Title: BcDNA:RE36920 Heat shock factor-binding protein 1, Drosophila melanogaster

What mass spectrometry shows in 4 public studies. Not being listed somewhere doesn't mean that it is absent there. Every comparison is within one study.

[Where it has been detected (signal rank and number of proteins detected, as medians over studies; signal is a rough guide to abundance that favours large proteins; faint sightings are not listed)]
* testis	rank 810 of 5700 (1 study)
* embryo	rank 670 of 1600 (1 study)
* head	rank 2200 of 3800 (1 study)

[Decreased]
* fat body of third instar Drosophila melanogaster larvae; POLγ exonuclease-deficient mtDNA mutator vs tamas wild-type control: 1.8x (n=4)